Rhizobium favelukesii rplJ, 50S ribosomal protein L10

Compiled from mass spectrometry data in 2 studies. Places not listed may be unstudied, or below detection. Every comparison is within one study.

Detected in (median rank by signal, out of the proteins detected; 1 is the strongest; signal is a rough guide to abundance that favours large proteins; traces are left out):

cultured cells | no. 23 of 3300 (1 study)

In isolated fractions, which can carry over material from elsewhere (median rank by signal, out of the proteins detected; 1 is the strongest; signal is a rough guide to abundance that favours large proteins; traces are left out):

cultured cells, membranes | no. 26 of 2800 (1 study)
cultured cells, cytosol | no. 81 of 1800 (1 study)
cultured cells, culture medium | no. 190 of 1000 (1 study)